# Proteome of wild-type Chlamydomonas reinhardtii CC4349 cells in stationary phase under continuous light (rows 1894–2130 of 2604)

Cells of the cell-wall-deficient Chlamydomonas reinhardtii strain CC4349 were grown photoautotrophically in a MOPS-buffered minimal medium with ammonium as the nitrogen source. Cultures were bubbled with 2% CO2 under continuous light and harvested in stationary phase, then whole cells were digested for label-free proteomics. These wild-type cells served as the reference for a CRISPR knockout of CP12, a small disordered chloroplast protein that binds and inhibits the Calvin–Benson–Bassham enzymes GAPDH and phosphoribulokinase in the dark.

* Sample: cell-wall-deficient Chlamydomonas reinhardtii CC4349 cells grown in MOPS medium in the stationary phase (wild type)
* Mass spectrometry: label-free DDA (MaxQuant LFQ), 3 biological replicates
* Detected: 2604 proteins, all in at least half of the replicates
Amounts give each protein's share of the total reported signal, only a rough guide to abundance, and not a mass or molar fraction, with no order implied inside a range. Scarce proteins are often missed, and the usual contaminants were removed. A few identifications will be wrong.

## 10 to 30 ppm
CHLRE_01g000650v5 (Amine oxidase); CHLRE_01g005813v5 (Uncharacterized protein); CHLRE_01g012600v5 (phosphoglucomutase (alpha-D-glucose-1,6-bisphosphate-dependent)); CHLRE_01g018200v5 (PHD-type domain-containing protein); CHLRE_01g019200v5 (Uncharacterized protein); CHLRE_01g025450v5 (Dynein regulatory complex protein 9); CHLRE_01g028350v5 (Uncharacterized protein); CHLRE_01g028650v5 (Aminoglycoside phosphotransferase domain-containing protein); CHLRE_01g034050v5 (Aminotransferase class I/classII large domain-containing protein); CHLRE_01g039350v5 (NADPH--hemoprotein reductase); CHLRE_02g076100v5 (GRIP domain-containing protein); CHLRE_02g079400v5 (Uncharacterized protein); CHLRE_02g082300v5 (Ribosomal RNA-processing protein 14/surfeit locus protein 6 C-terminal domain-containing protein); CHLRE_02g086850v5 (Uncharacterized protein); CHLRE_02g088750v5 (Non-specific serine/threonine protein kinase); CHLRE_02g091150v5 (COP-II coat subunit); CHLRE_02g095500v5 (Uncharacterized protein); CHLRE_02g101850v5 (Uncharacterized protein); CHLRE_02g109550v5 (Homoserine dehydrogenase); CHLRE_02g113250v5 (Uncharacterized protein); CHLRE_02g113700v5 (UVR domain-containing protein).
CHLRE_02g142246v5 (Uncharacterized protein); CHLRE_02g144500v5 (K Homology domain-containing protein); CHLRE_02g146600v5 (MHD domain-containing protein); CHLRE_02g147850v5 (Uncharacterized protein); CHLRE_03g150700v5 (MYND-type domain-containing protein); CHLRE_03g151000v5 (Uncharacterized protein); CHLRE_03g155001v5 (isoamylase); CHLRE_03g160200v5 (procollagen-proline 4-dioxygenase); CHLRE_03g162150v5 (Uncharacterized protein); CHLRE_03g164900v5 (Protein kinase domain-containing protein); CHLRE_03g171600v5 (Survival protein SurE-like phosphatase/nucleotidase domain-containing protein); CHLRE_03g173900v5 (RING-type E3 ubiquitin transferase); CHLRE_03g174300v5 (Uncharacterized protein); CHLRE_03g181200v5 (methylcrotonoyl-CoA carboxylase); CHLRE_03g181250v5 (NAD(P)-binding domain-containing protein); CHLRE_03g182500v5 (Signal recognition particle subunit SRP72); CHLRE_03g182900v5 (Uncharacterized protein); CHLRE_03g185600v5 (Lipoyl-binding domain-containing protein); CHLRE_03g190150v5 (Uncharacterized protein); CHLRE_03g195850v5 (Peptide-methionine (R)-S-oxide reductase); CHLRE_03g200543v5 (Mitochondrial carrier protein).
CHLRE_03g207000v5 (Uncharacterized protein); CHLRE_04g213100v5 (Uncharacterized protein); CHLRE_04g215800v5 (Sfi1 spindle body domain-containing protein); CHLRE_04g217800v5 (Uncharacterized protein); CHLRE_04g217933v5 (Uncharacterized protein); CHLRE_04g217952v5 (C2HC/C3H-type domain-containing protein); CHLRE_04g227900v5 (Uncharacterized protein); CHLRE_05g233300v5 (diphthine methyl ester synthase); CHLRE_05g234300v5 (PCI domain-containing protein); CHLRE_05g236050v5 (GRIP domain-containing protein); CHLRE_05g240800v5 (Uncharacterized protein); CHLRE_05g241650v5 (acylaminoacyl-peptidase); CHLRE_06g251650v5 (SPX domain-containing protein); CHLRE_06g252850v5 (Uncharacterized protein); CHLRE_06g259800v5 (MI domain-containing protein); CHLRE_06g260400v5 (Uncharacterized protein); CHLRE_06g261700v5 (Ribosome assembly factor mrt4); CHLRE_06g262300v5 (PPIase cyclophilin-type domain-containing protein); CHLRE_06g267200v5 (NADH:ubiquinone oxidoreductase 20,9 kD-like subunit); CHLRE_06g268200v5 (Uncharacterized protein); CHLRE_06g268700v5 (Uncharacterized protein).
CHLRE_06g274700v5 (Ubiquitin thioesterase OTU); CHLRE_06g278098v5 (Uncharacterized protein); CHLRE_06g278116v5 (Cytidyltransferase-like domain-containing protein); CHLRE_06g278172v5 (R-SNARE protein, VAMP71-family); CHLRE_06g278203v5 (Uncharacterized protein); CHLRE_06g278236v5 (Methyltransferase type 11 domain-containing protein); CHLRE_06g279000v5 (Proteasome subunit beta); CHLRE_06g282900v5 (Uncharacterized protein); CHLRE_06g283150v5 (Peroxisome biogenesis 22-like); CHLRE_06g284700v5 (alanine transaminase); CHLRE_06g286000v5 (Uncharacterized protein); CHLRE_06g289850v5 (1,4-alpha-glucan branching enzyme); CHLRE_06g292400v5 (Uncharacterized protein); CHLRE_06g293051v5 (Ammonium transporter); CHLRE_06g296400v5 (Isovaleryl-CoA dehydrogenase, mitochondrial); CHLRE_06g304100v5 (C-CAP/cofactor C-like domain-containing protein); CHLRE_06g307250v5 (Uncharacterized protein); CHLRE_06g310000v5 (Clathrin/coatomer adaptor adaptin-like N-terminal domain-containing protein); CHLRE_07g313122v5 (Probable glutamyl endopeptidase, chloroplastic); CHLRE_07g314550v5 (tRNA (guanine-N(7)-)-methyltransferase); CHLRE_07g314650v5 (Uncharacterized protein).
CHLRE_07g315150v5 (Uncharacterized protein); CHLRE_07g322176v5 (DNA-directed RNA polymerase subunit beta); CHLRE_07g324000v5 (Uncharacterized protein); CHLRE_07g324550v5 (Putative D-lactate dehydrogenase); CHLRE_07g325450v5 (Steroid 5-alpha reductase C-terminal domain-containing protein); CHLRE_07g325748v5 (5-oxoprolinase); CHLRE_07g326450v5 (PX domain-containing protein); CHLRE_07g328400v5 (RNA binding protein); CHLRE_07g332500v5 (Glycosyltransferase); CHLRE_07g332800v5 (U3 small nucleolar RNA-associated protein 22); CHLRE_07g335700v5 (Uncharacterized protein); CHLRE_07g338451v5 (Fructose-1,6-bisphosphatase); CHLRE_07g340050v5 (Nuclear/nucleolar GTPase 2); CHLRE_07g340450v5 (Fibrocystin-L); CHLRE_07g348250v5 (Ribosome biogenesis protein NOP53); CHLRE_07g351000v5 (Uncharacterized protein); CHLRE_07g352450v5 (Uncharacterized protein); CHLRE_07g354200v5 (glyceraldehyde-3-phosphate dehydrogenase (NADP(+)) (phosphorylating)); CHLRE_08g358563v5 (DEAH-box nuclear pre-mRNA splicing factor); CHLRE_08g358900v5 (Hypoxanthine phosphoribosyltransferase); CHLRE_08g367300v5 (Uncharacterized protein).
CHLRE_08g368700v5 (SET domain-containing protein); CHLRE_08g373450v5 (1,4-alpha-glucan branching enzyme); CHLRE_08g375500v5 (glutamine--fructose-6-phosphate transaminase (isomerizing)); CHLRE_08g380300v5 (peptide-methionine (S)-S-oxide reductase); CHLRE_08g381800v5 (Nudix hydrolase domain-containing protein); CHLRE_08g382950v5 (Uncharacterized protein); CHLRE_08g384200v5 (GB1/RHD3-type G domain-containing protein); CHLRE_08g384864v5 (SH3 domain-containing protein); CHLRE_09g386731v5 (Branchpoint-bridging protein); CHLRE_09g387000v5 (Uncharacterized protein); CHLRE_09g389763v5 (Hydroxyproline O-arabinosyltransferase-like domain-containing protein); CHLRE_09g392430v5 (Uncharacterized protein); CHLRE_09g392800v5 (Uncharacterized protein); CHLRE_09g399250v5 (SnoaL-like domain-containing protein); CHLRE_09g402100v5 (Uncharacterized protein); CHLRE_09g403219v5 (DNA-directed RNA polymerases I, II, and III subunit RPABC1); CHLRE_09g406600v5 (Uncharacterized protein); CHLRE_09g408300v5 (Uncharacterized protein); CHLRE_09g413750v5 (4-aminobutyrate aminotransferase); CHLRE_09g415600v5 (CBM20 domain-containing protein); CHLRE_10g422150v5 (Lysosomal Pro-X carboxypeptidase).
CHLRE_10g426400v5 (Thioredoxin domain-containing protein); CHLRE_10g428650v5 (Uncharacterized protein); CHLRE_10g434250v5 (Mitochondrial inner membrane translocase); CHLRE_10g434400v5 (PF6 protein); CHLRE_10g440900v5 (Ribosomal RNA-processing protein 43); CHLRE_10g444550v5 (Peptidase S49 domain-containing protein); CHLRE_10g445600v5 (Bms1-type G domain-containing protein); CHLRE_10g446500v5 (Uncharacterized protein); CHLRE_10g446900v5 (Uncharacterized protein); CHLRE_10g461000v5 (Uncharacterized protein); CHLRE_10g461950v5 (Proteasome subunit beta); CHLRE_11g467575v5 (Clp R domain-containing protein); CHLRE_11g467590v5 (Uncharacterized protein); CHLRE_11g467647v5 (COP9 signalosome complex subunit 6); CHLRE_11g467682v5 (Serine hydrolase domain-containing protein); CHLRE_11g467699v5 (SM/Sec1-family protein); CHLRE_11g469150v5 (Uncharacterized protein); CHLRE_11g474950v5 (Uncharacterized protein); CHLRE_11g476200v5 (C3H1-type domain-containing protein); CHLRE_11g478966v5 (Uncharacterized protein); CHLRE_12g487850v5 (Arf).
CHLRE_12g494000v5 (MATH domain-containing protein); CHLRE_12g495750v5 (Uncharacterized protein); CHLRE_12g496450v5 (S1 motif domain-containing protein); CHLRE_12g507550v5 (Uncharacterized protein); CHLRE_12g510300v5 (UBC core domain-containing protein); CHLRE_12g510850v5 (Uncharacterized protein); CHLRE_12g515850v5 (DNA sliding clamp PCNA); CHLRE_12g520550v5 (Importin N-terminal domain-containing protein); CHLRE_12g520650v5 (Tubby C-terminal domain-containing protein); CHLRE_12g535350v5 (Uncharacterized protein); CHLRE_12g537671v5 (SNF2 super family); CHLRE_12g538700v5 (Letm1 RBD domain-containing protein); CHLRE_12g542950v5 (Nucleoporin Nup54 alpha-helical domain-containing protein); CHLRE_12g548900v5 (Uncharacterized protein); CHLRE_12g549450v5 (Fumarylacetoacetase-like C-terminal domain-containing protein); CHLRE_12g554700v5 (R-SNARE protein, Sec22-family); CHLRE_12g555951v5 (CMP/dCMP-type deaminase domain-containing protein); CHLRE_13g561850v5 (Carbohydrate kinase PfkB domain-containing protein); CHLRE_13g562501v5 (Selenide, water dikinase); CHLRE_13g571300v5 (ACT domain-containing protein); CHLRE_13g576650v5 (Phosphoribosyl-AMP cyclohydrolase domain-containing protein).
CHLRE_13g582201v5 (Nudix hydrolase domain-containing protein); CHLRE_13g586916v5 (Uncharacterized protein); CHLRE_14g618050v5 (Plastid lipid-associated protein/fibrillin conserved domain-containing protein); CHLRE_14g618950v5 (ER membrane protein complex subunit 10); CHLRE_14g626500v5 (Uncharacterized protein); CHLRE_14g627576v5 (AAA+ ATPase domain-containing protein); CHLRE_14g629000v5 (Nucleotide-diphospho-sugar transferase domain-containing protein); CHLRE_14g631600v5 (Pyrroline-5-carboxylate reductase catalytic N-terminal domain-containing protein); CHLRE_14g633550v5 (SCP2 domain-containing protein); CHLRE_15g636300v5 (CAP-Gly domain-containing protein); CHLRE_15g636750v5 (Glutathione S-transferase); CHLRE_15g641750v5 (CHY-type domain-containing protein); CHLRE_16g650050v5 (Rhodanese domain-containing protein); CHLRE_16g652100v5 (Methionine aminopeptidase 2); CHLRE_16g653300v5 (BZIP domain-containing protein); CHLRE_16g660800v5 (Tim44-like domain-containing protein); CHLRE_16g663450v5 (Uncharacterized protein); CHLRE_16g664700v5 (SURF1-like protein); CHLRE_16g665400v5 (Small nuclear ribonucleoprotein Sm D1); CHLRE_16g666200v5 (non-specific serine/threonine protein kinase); CHLRE_16g666550v5 (Uncharacterized protein).
CHLRE_16g668150v5 (Flagellar associated protein); CHLRE_16g668600v5 (PDZ domain-containing protein); CHLRE_16g669525v5 (ABC transporter domain-containing protein); CHLRE_16g671900v5 (Peptidyl-prolyl cis-trans isomerase); CHLRE_16g673700v5 (Bms1-type G domain-containing protein); CHLRE_16g675500v5 (peptidylprolyl isomerase); CHLRE_16g676600v5 (Methylenetetrahydrofolate reductase (NAD(P)H)); CHLRE_16g678213v5 (Palmitoyl-protein thioesterase 1); CHLRE_16g679800v5 (Dienelactone hydrolase domain-containing protein); CHLRE_16g680900v5 (DNA-directed RNA polymerase subunit); CHLRE_16g681238v5 (TrmE-type G domain-containing protein); CHLRE_16g682900v5 (ATP-dependent Clp protease proteolytic subunit); CHLRE_16g683950v5 (SRP54-type proteins GTP-binding domain-containing protein); CHLRE_16g684150v5 (DUF7880 domain-containing protein); CHLRE_16g685900v5 (type I protein arginine methyltransferase); CHLRE_16g687950v5 (Electron transfer flavoprotein subunit alpha); CHLRE_16g689650v5 (Autophagy-related protein); CHLRE_16g692800v5 (NADP-dependent oxidoreductase domain-containing protein); CHLRE_16g695900v5 (Uncharacterized protein); CHLRE_17g706800v5 (Isochorismatase-like domain-containing protein); CHLRE_17g708000v5 (PAS domain-containing protein).
CHLRE_17g712000v5 (Uncharacterized protein); CHLRE_17g712600v5 (Protein kinase domain-containing protein); CHLRE_17g715750v5 (Uncharacterized protein); CHLRE_17g717100v5 (Protein kinase domain-containing protein); CHLRE_17g717750v5 (Uncharacterized protein); CHLRE_17g718650v5 (Uncharacterized protein); CHLRE_17g720450v5 (Uncharacterized protein); CHLRE_17g721900v5 (Conserved oligomeric Golgi complex subunit 5); CHLRE_17g722650v5 (Uncharacterized protein); CHLRE_17g725200v5 (MDR-like ABC transporter); CHLRE_17g725301v5 (RRM domain-containing protein); CHLRE_17g726350v5 (Transmembrane 19); CHLRE_17g727100v5 (GYF domain-containing protein); CHLRE_17g731850v5 (2,4-dienoyl-CoA reductase [(3E)-enoyl-CoA-producing]); CHLRE_17g744447v5 (P-type ATPase A domain-containing protein); CHLRE_19g750597v5 (Calcium-dependent protein kinase); CHLRE_33g758997v5 (SAP domain-containing protein); Cre02.g092600.t1.2; Cre02.g110950.t1.1; Cre02.g142850.t1.2; Cre05.g240550.t1.2.
Cre09.g389089.t1.2; Cre12.g494400.t1.2; LC1 (Dynein axonemal light chain 1); ODA1 (Outer dynein arm protein 1); Q39618 (SF-assemblin); RSP6 (Flagellar radial spoke protein 6).